HIRA, Protein HIRA, Homo sapiens (entries 1 to 151 of 302)

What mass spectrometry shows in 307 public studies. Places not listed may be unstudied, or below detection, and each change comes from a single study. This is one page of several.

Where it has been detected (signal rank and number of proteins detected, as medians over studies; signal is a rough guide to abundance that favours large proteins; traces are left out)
* D283 Med cells | no. 1300 of 9600 (1 study)
* chorionic villi | no. 540 of 1500 (1 study)
* decidua | no. 620 of 1900 (1 study)
* 1321N1 cells | no. 1500 of 11000 (1 study)
* saliva | no. 600 of 1000 (1 study)
* testis | no. 1100 of 2000 (1 study)
* blood neutrophils | no. 1500 of 3600 (2 studies, 1400 to 1500)
* NCI-H929 cells | no. 2500 of 8500 (1 study)
* embryoid bodies | no. 2700 of 9500 (1 study)
* KM12 cells | no. 2400 of 6700 (1 study)
* K562 cells | no. 2400 of 6900 (17 studies, middle half 1900 to 3200)
* Flp-In T-REx 293 cells | no. 2700 of 8300 (1 study)
* iPSC-derived neural cells | no. 2800 of 8300 (1 study)
* RKO cells | no. 2500 of 5900 (3 studies, 2300 to 5100)
* Huh7 cells (Homo sapiens with Severe acute respiratory syndrome coronavirus 2) | no. 2900 of 7600 (1 study)
* LS1034 cells | no. 3000 of 7900 (1 study)
* LS180 cells | no. 3500 of 11000 (1 study)
* OCI-Ly1 cells | no. 3100 of 7900 (1 study)
* Huh7 cells | no. 3100 of 7900 (6 studies, 2200 to 5400)
* iPSC-derived neuronal cells | no. 3000 of 7600 (1 study)
* JJN-3 cells | no. 3300 of 8400 (1 study)
* embryonic stem cells | no. 3200 of 8000 (4 studies, 2600 to 4600)
* MM.1S cells | no. 3100 of 6900 (4 studies, 2700 to 3300)
* SUM159PT cells | no. 3000 of 6400 (1 study)
* SW480 cells | no. 3400 of 8500 (3 studies, 2700 to 6000)
* 293T cells | no. 3200 of 7600 (1 study)
* mesenchymal stem cells | no. 3100 of 6800 (1 study)
* 293T cells (Homo sapiens with Severe acute respiratory syndrome coronavirus 2) | no. 3300 of 7600 (1 study)
* Huh7 cells (Homo sapiens with SARS coronavirus) | no. 3000 of 6500 (1 study)
* HEK293 Flp-In cells | no. 3500 of 8400 (1 study)
* urothelial cells (Homo sapiens with BK polyomavirus) | no. 3300 of 7500 (1 study)
* OPM-2 cells | no. 3400 of 8100 (1 study)
* renal proximal tubular epithelial cells | no. 3300 of 7500 (1 study)
* NALM-6 cells | no. 3400 of 8100 (1 study)
* CD4+ T cells | no. 3400 of 7700 (2 studies, 2700 to 4200)
* foreskin fibroblasts | no. 3800 of 9000 (1 study)
* renal proximal tubular epithelial cells (Homo sapiens with BK polyomavirus) | no. 3400 of 7500 (1 study)
* Huh7 cells (Homo sapiens with MERS coronavirus) | no. 3300 of 6900 (1 study)
* cultured breast cell line | no. 3300 of 6900 (1 study)
* urothelial cells | no. 3500 of 7500 (1 study)
* THP-1 cells | no. 3000 of 5400 (2 studies, 1700 to 4300)
* acute myeloid leukemia cells | no. 2600 of 4300 (1 study)
* HT-1080 cells | no. 3800 of 8500 (2 studies, 3100 to 4500)
* iPSC-derived neurons | no. 3600 of 7500 (4 studies, 2500 to 5200)
* MOLT-4 cells | no. 3100 of 5600 (2 studies, 2300 to 4000)
* U2OS cells | no. 3600 of 7500 (6 studies, 2500 to 5200)
* NT2-D1 cells | no. 2900 of 4800 (1 study)
* N/TERT-1 keratinocytes | no. 3500 of 6900 (1 study)
* 22Rv1 cells | no. 3600 of 7300 (1 study)
* lentoid bodies | no. 4000 of 8700 (1 study)
* RC-K8 cells | no. 3800 of 7800 (1 study)
* OV231 cells | no. 3600 of 7200 (1 study)
* NCI-H1568 cells | no. 3600 of 7200 (1 study)
* HLE-B3 cells | no. 2900 of 4600 (1 study)
* LNCaP cells | no. 3800 of 7600 (2 studies, 3200 to 4400)
* GP2d cells | no. 3400 of 6200 (1 study)
* H460 cells | no. 3500 of 6500 (1 study)
* HL-60 cells | no. 3300 of 5800 (2 studies, 2700 to 4000)
* jejunal enterocytes | no. 3500 of 6200 (1 study)
* SK-MEL-28 cells | no. 4600 of 11000 (1 study)
* iPSC-derived myoblasts | no. 3400 of 5700 (1 study)
* HEK293T cells | no. 3700 of 6700 (20 studies, middle half 3200 to 4300)
* LP-1 cells | no. 4000 of 8100 (1 study)
* Jurkat cells | no. 3900 of 7500 (9 studies, middle half 3400 to 4200)
* Ramos cells | no. 3700 of 6600 (1 study)
* germinal vesicle oocytes | no. 3500 of 6000 (1 study)
* NCI-H2030 cells | no. 3600 of 6200 (1 study)
* LNCaP AI cells | no. 3800 of 6700 (1 study)
* HEK293 cells | no. 4000 of 7300 (20 studies, middle half 3300 to 4500)
* KBM-7 cells | no. 4100 of 7500 (1 study)
* KM12L4a cells | no. 3500 of 5600 (1 study)
* MEG-01 cells | no. 4000 of 7300 (2 studies, 3300 to 4800)
* neurons | no. 3600 of 5800 (1 study)
* AsPC-1 cells | no. 3900 of 6700 (1 study)
* MIA PaCa-2 cells | no. 3900 of 7000 (3 studies, 3300 to 4000)
* peripheral blood leukemia cells | no. 3600 of 5800 (1 study)
* HMy2.C1R cells | no. 4200 of 7700 (1 study)
* BT-474 cells | no. 4200 of 7700 (2 studies, 3600 to 4800)
* neural progenitor cells | no. 4100 of 7300 (3 studies, 3800 to 4800)
* Calu-3 cells | no. 4100 of 7400 (1 study)
* ARPE-19 cells | no. 4300 of 8300 (1 study)
* TIG-3 cells | no. 3900 of 6700 (1 study)
* Merkel cell carcinoma xenograft tumor (Homo sapiens with Mus musculus) | no. 4900 of 11000 (1 study)
* BT-20 cells | no. 4300 of 8100 (1 study)
* MCF7 and T47D cells | no. 4100 of 7400 (1 study)
* double-positive cells | no. 3600 of 5800 (1 study)
* AML cells | no. 3700 of 6000 (1 study)
* PEO1 cells | no. 3800 of 6300 (1 study)
* prostate cancer cells | no. 4700 of 9600 (1 study)
* Flp-In 293 cells | no. 4200 of 7700 (1 study)
* induced pluripotent stem cells | no. 4300 of 7900 (10 studies, middle half 3900 to 4400)
* BE(2)-C cells | no. 4200 of 7400 (1 study)
* KYSE-270 cells | no. 4400 of 8300 (1 study)
* A549 cells (Homo sapiens with Influenza A virus) | no. 4600 of 8800 (2 studies, 3400 to 5700)
* PSN1 cells | no. 4600 of 8900 (1 study)
* SNU-C5 cells | no. 4400 of 8000 (1 study)
* HepG2 cells | no. 4300 of 7800 (9 studies, middle half 3700 to 4600)
* HT-29 cells | no. 4500 of 8300 (4 studies, 3700 to 5200)
* HEK293T cells (Homo sapiens with Severe acute respiratory syndrome coronavirus 2) | no. 3600 of 5200 (1 study)
* iPSC-derived cardiac cells | no. 4100 of 6800 (1 study)
* SCaBER cells | no. 3600 of 5400 (1 study)
* SU.86.86 cells | no. 4400 of 7900 (1 study)
* MDA-MB-468 cells | no. 5100 of 11000 (1 study)
* Calu-3 cells (Homo sapiens with Severe acute respiratory syndrome coronavirus 2) | no. 4300 of 7400 (1 study)
* cardiac organoids | no. 4000 of 6600 (1 study)
* HAP1 cells | no. 4300 of 7400 (6 studies, 4100 to 5100)
* SNU-C5 cells (Homo sapiens with Escherichia coli) | no. 4800 of 9100 (1 study)
* NCI-H660 cells | no. 4900 of 9500 (1 study)
* SK-N-BE(2) cells | no. 4400 of 7600 (1 study)
* MCF-7 cells | no. 4500 of 7900 (8 studies, middle half 3700 to 4800)
* pericytes | no. 4100 of 6500 (1 study)
* THP-1 macrophages | no. 4000 of 6300 (2 studies, 3300 to 4700)
* iPSC-derived microglia | no. 4200 of 6700 (2 studies, 4000 to 4300)
* 1BR3-hTERT cells | no. 4400 of 7400 (1 study)
* iPSC-derived cardiomyocytes | no. 4100 of 6400 (4 studies, 3400 to 4600)
* MV4-11 cells | no. 4700 of 8400 (2 studies, 4700 to 4800)
* patient-derived tumoroids | no. 4200 of 6600 (1 study)
* EOL-1 cells | no. 4000 of 5900 (1 study)
* SH-SY5Y cells | no. 4600 of 8000 (10 studies, middle half 3900 to 4800)
* OVCAR-3 cells | no. 4800 of 8700 (2 studies, 3800 to 5800)
* MAST109 cells | no. 4900 of 8700 (1 study)
* MDA-MB-231 cells | no. 4800 of 8500 (4 studies, 4700 to 6500)
* Caco-2 cells (Homo sapiens with Severe acute respiratory syndrome coronavirus 2) | no. 4500 of 7400 (1 study)
* Hs 578T cells | no. 4000 of 5800 (1 study)
* MEL202 R625G-DEG cells | no. 4700 of 7900 (1 study)
* organotypic epidermis | no. 4300 of 6700 (1 study)
* Caco-2 cells | no. 4500 of 7400 (1 study)
* trophectoderm-like cells | no. 4900 of 8600 (1 study)
* SW620 cells | no. 4300 of 6800 (3 studies, 3200 to 4700)
* iPSC-derived macrophages | no. 4500 of 7200 (2 studies, 3600 to 5400)
* osteosarcoma cells | no. 4400 of 7100 (1 study)
* Mast97 cells | no. 4900 of 8700 (1 study)
* K029A cells | no. 4300 of 6600 (1 study)
* induced neurons | no. 4300 of 6700 (2 studies, 3700 to 5000)
* A549-ACE2 cells (Homo sapiens with Severe acute respiratory syndrome coronavirus 2) | no. 4200 of 6300 (1 study)
* U937 cells | no. 4200 of 6400 (3 studies, 3000 to 4300)
* COR-L24 cells | no. 4900 of 8500 (1 study)
* U1 cells (Homo sapiens with Human immunodeficiency virus 1) | no. 4300 of 6400 (1 study)
* A375 cells | no. 4800 of 8000 (4 studies, 3600 to 5600)
* pericytes (Homo sapiens with Severe acute respiratory syndrome coronavirus 2) | no. 4300 of 6500 (1 study)
* BT-549 cells | no. 4500 of 7000 (1 study)
* HaCaT cells | no. 4900 of 8400 (3 studies, 4200 to 5400)
* pericytes (Homo sapiens with Human immunodeficiency virus 1 with Severe acute respiratory syndrome coronavirus 2) | no. 4300 of 6500 (1 study)
* mobilized peripheral blood CD34+ cells | no. 4900 of 8300 (1 study)
* head and neck squamous cell carcinoma tumor | no. 5200 of 9200 (1 study)
* HFFF-TERT fibroblasts (Homo sapiens with human cytomegalovirus) | no. 4600 of 7300 (1 study)
* Ishikawa cells | no. 4500 of 6800 (1 study)
* T-REx-293 cells | no. 5100 of 8900 (1 study)
* proximal tubular epithelial cells | no. 4300 of 6400 (1 study)
* HCT116 cells | no. 5000 of 8500 (6 studies, 2400 to 6100)
* A549-ACE2 cells | no. 4300 of 6300 (1 study)